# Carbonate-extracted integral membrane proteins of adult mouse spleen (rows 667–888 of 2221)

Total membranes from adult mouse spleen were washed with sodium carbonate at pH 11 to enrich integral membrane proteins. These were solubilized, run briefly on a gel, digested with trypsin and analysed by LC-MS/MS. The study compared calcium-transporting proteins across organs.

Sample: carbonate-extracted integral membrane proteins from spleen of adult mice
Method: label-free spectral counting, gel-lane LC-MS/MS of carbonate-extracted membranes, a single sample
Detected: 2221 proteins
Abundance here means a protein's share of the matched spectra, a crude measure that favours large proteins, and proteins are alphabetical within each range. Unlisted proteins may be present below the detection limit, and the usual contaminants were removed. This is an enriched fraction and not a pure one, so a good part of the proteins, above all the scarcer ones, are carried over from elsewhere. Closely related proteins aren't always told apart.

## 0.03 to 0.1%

| symbol | usual location |
| --- | --- |
| Abca9 | membrane |
| Abcc4 | basolateral cell membrane and apical cell membrane |
| Abcg2 | cell membrane and apical cell membrane |
| Acap1 | recycling endosome membrane |
| Acly | cytoplasm and cytosol |
| Acot9 | mitochondrion |
| Acsf2 | mitochondrion |
| Acsl4 | mitochondrion and peroxisome |
| Acss1 | mitochondrion |
| Actn3 |  |
| Adck1 | mitochondrion |
| Agpat3 | endoplasmic reticulum and nucleus |
| Akr1b1 | cytoplasm |
| Alg5 | endoplasmic reticulum |
| Alyref | nucleus and cytoplasm |
| Ankfy1 | cytoplasm and endosome membrane |
| Ap2a1 | cell membrane and membrane |
| Apoo | mitochondrion and endoplasmic reticulum |
| Arhgap17 | membrane and cytoplasm |
| Arpc4 | cytoplasm and cytoskeleton |
| Atic | cytoplasm and cytosol |
| Atp13a2 | lysosome and late endosome membrane |
| Atp1b1 | cell membrane and apical cell membrane |
| Atp1b3 | apical cell membrane and basolateral cell membrane |
| Atp2c1 | Golgi |
| Atp5mf | mitochondrion |
| Atp5mg | mitochondrion |
| Atp6v0c | cytoplasmic vesicle and clathrin-coated vesicle membrane |
| Atp6v1e1 | apical cell membrane and cytoplasmic vesicle |
| B2m | secreted |
| Basp1 | cell membrane and cell projection |
| Bcam | cell membrane |
| Bcap29 | endoplasmic reticulum |
| Bin2 | cytoplasm and cell projection |
| Cad | cytoplasm and nucleus |
| Cadm1 | cell membrane and synaptic cell membrane |
| Cald1 |  |
| Capza2 |  |
| Card19 | endoplasmic reticulum and mitochondrion |
| Ccdc127 |  |
| Cct7 | cytoplasm |
| Cct8 | cytoplasm and cytoskeleton |
| Cd37 | cell membrane |
| Cd47 | cell membrane |
| Cd48 | cell membrane and membrane raft |
| Cd82 | cell membrane and cytoplasmic vesicle |
| Cds2 | endoplasmic reticulum |
| Cela1 | secreted |
| Chp1 | nucleus and cytoplasm |
| Cisd1 | mitochondrion |
| Clptm1 | membrane |
| Cnn2 |  |
| Copb2 | cytoplasm and cytosol |
| Cox6a1 | mitochondrion |
| Cpm | cell membrane |
| Csk | cytoplasm and cell membrane |
| Ctsd | lysosome and melanosome |
| Cyfip2 | cytoplasm and nucleus |
| Dhrs7 | endoplasmic reticulum |
| Dhrs7b | endoplasmic reticulum |
| Dlat | mitochondrion |
| Dnaja1 | membrane and cytoplasm |
| Dnm2 | cytoplasm and cytoskeleton |
| Dpysl2 | cytoplasm and cytosol |
| Ehd3 | recycling endosome membrane and cell membrane |
| Eif3a | cytoplasm and cytoskeleton |
| Etf1 | cytoplasm |
| Ezr | apical cell membrane and cell projection |
| Fam3c | secreted and cytoplasmic vesicle |
| Far1 | peroxisome |
| Fermt2 | cytoplasm and cell cortex |
| Fga | secreted |
| Fkbp8 | mitochondrion |
| Fmo5 | microsome membrane and endoplasmic reticulum |
| Fth1 | cytoplasm and cytoplasmic vesicle |
| Fus | nucleus |
| Fyn | cytoplasm and nucleus |
| Ganab | endoplasmic reticulum and Golgi |
| Gcn1 | cytoplasm |
| Gfra2 | cell membrane |
| Ggt1 | cell membrane |
| Gimap4 | cytoplasm and cytosol |
| Gimap5 | lysosome and endosome |
| Gimap7 |  |
| Glipr2 | Golgi |
| Gnaq | cell membrane and Golgi |
| Gnaz | membrane |
| Gp2 | zymogen granule membrane and secreted |
| Gpaa1 | endoplasmic reticulum |
| Gsn | cytoplasm and cytoskeleton |
| H1-5 | nucleus and chromosome |
| H2-Aa | membrane |
| H2-Eb1 | membrane |
| Hip1 | cytoplasm and nucleus |
| Hsdl1 | mitochondrion |
| Ifi47 |  |
| Ilvbl | endoplasmic reticulum |
| Itga5 | cell membrane and cell junction |
| Itpr2 | endoplasmic reticulum and cytoplasmic vesicle |
| Kel | cell membrane |
| Kmo | mitochondrion |
| Lactb | mitochondrion |
| Lgals3 | cytoplasm and nucleus |
| Limd2 | cytoplasm and nucleus |
| Lmf1 | endoplasmic reticulum |
| Lpcat2 | endoplasmic reticulum and Golgi |
| Ltf | secreted and cytoplasmic granule |
| Luc7l3 | nucleus |
| Ly9 | membrane and cell membrane |
| Magt1 | cell membrane and endoplasmic reticulum |
| Map4k1 |  |
| Marchf5 | mitochondrion and endoplasmic reticulum |
| Mcur1 | mitochondrion |
| Mdh1 | cytoplasm and cytosol |
| Mgat1 | Golgi and cytoplasm |
| Micos13 | mitochondrion |
| Mpc2 | mitochondrion |
| Mthfd1 | cytoplasm |
| Mthfd1l | mitochondrion |
| Mtnd1 | mitochondrion |
| Myadm | membrane |
| Mybbp1a | nucleus and nucleolus |
| Myh11 | melanosome and cytoplasm |
| Myl12b |  |
| Ndufa4 | mitochondrion |
| Ndufa5 | mitochondrion |
| Ndufa6 | mitochondrion |
| Ndufb11 | mitochondrion |
| Ndufb4 | mitochondrion |
| Ndufb7 | mitochondrion |
| Ndufs4 | mitochondrion |
| Ndufs5 | mitochondrion |
| Nme2 | cytoplasm and cell projection |
| Nptn | cell membrane and postsynaptic density |
| Nudt21 | nucleus and cytoplasm |
| Osbpl8 | endoplasmic reticulum and nucleus |
| P10404 | virion membrane and cell membrane |
| Pdlim7 | cytoplasm and cytoskeleton |
| Pex14 | peroxisome |
| Pex16 | peroxisome |
| Pgd | cytoplasm |
| Pgk1 | cytoplasm and cytosol |
| Pgrmc1 | microsome membrane and endoplasmic reticulum |
| Plcg2 | membrane raft |
| Plek |  |
| Plpp1 | cell membrane and apical cell membrane |
| Ppp2r1a | cytoplasm and nucleus |
| Prkd2 | cytoplasm and cell membrane |
| Ptk7 | membrane and cell junction |
| Ptprj | cell membrane and cell projection |
| Rala | cell membrane and cleavage furrow |
| Rap2b | recycling endosome membrane |
| Rasal3 | cytoplasm and cell cortex |
| Rpl10a | cytoplasm |
| Rpl24 | cytoplasm |
| Rpl35 | cytoplasm |
| Rpl38 | cytoplasm |
| Rpl9 | cytoplasm |
| Rplp0 | nucleus and cytoplasm |
| Rps10 | cytoplasm and nucleus |
| Rps14 | cytoplasm and nucleus |
| Rps15a | cytoplasm and nucleus |
| Rps16 | cytoplasm and nucleus |
| Rps18 | cytoplasm |
| Rps19 | cytoplasm and nucleus |
| Rps24 | cytoplasm and nucleus |
| Rps26 | cytoplasm and cytosol |
| Rpsa | cell membrane and cytoplasm |
| Rras | cell membrane |
| Rtn4 | endoplasmic reticulum and cell membrane |
| Samhd1 | nucleus and chromosome |
| Scamp1 | Golgi and recycling endosome membrane |
| Sccpdh |  |
| Sdhb | mitochondrion |
| Sec11a | endoplasmic reticulum |
| Sec31a | cytoplasm and cytoplasmic vesicle |
| Sec63 | endoplasmic reticulum |
| Slc25a21 | mitochondrion |
| Slc25a35 | mitochondrion |
| Slc25a37 | mitochondrion |
| Slc25a46 | mitochondrion |
| Slc25a51 | mitochondrion |
| Slc29a1 | basolateral cell membrane and apical cell membrane |
| Slco2a1 | cell membrane and basal cell membrane |
| Snap23 | cell membrane and synapse |
| Spcs3 | endoplasmic reticulum |
| Sptlc2 | endoplasmic reticulum |
| Srprb | endoplasmic reticulum |
| Ssr1 | endoplasmic reticulum |
| Stat1 | cytoplasm and nucleus |
| Stat3 | cytoplasm and nucleus |
| Stk10 | cell membrane |
| Stx4 | cell membrane and cell projection |
| Stx7 | early endosome membrane |
| Stx8 | membrane |
| Stxbp2 |  |
| Suclg2 | mitochondrion |
| Surf1 | mitochondrion |
| Surf4 | endoplasmic reticulum and Golgi |
| Tgfb1 | secreted and extracellular space |
| Thrap3 | nucleus and nucleoplasm |
| Thy1 | cell membrane |
| Tlr3 | endoplasmic reticulum and endosome membrane |
| Tlr7 | endosome membrane and endoplasmic reticulum |
| Tmed7 |  |
| Tmem87a | cell membrane and Golgi |
| Tmem97 | rough endoplasmic reticulum membrane and nucleus |
| Tmpo | nucleus and chromosome |
| Tmx3 | endoplasmic reticulum |
| Tomm34 | cytoplasm and mitochondrion |
| Tomm40l | mitochondrion |
| Treml1 | cell membrane and cytoplasm |
| Tubb1 | cytoplasm and cytoskeleton |
| Uqcrfs1 | mitochondrion |
| Uqcrq | mitochondrion |
| Vapb | endoplasmic reticulum |
| Vps13a | mitochondrion and endoplasmic reticulum |
| Vps35 | cytoplasm and membrane |
| Vps45 | Golgi and endosome membrane |
| Wdfy4 | early endosome and endoplasmic reticulum |
| Ywhah | cytoplasm |
| Zc3hav1 | cytoplasm and nucleus |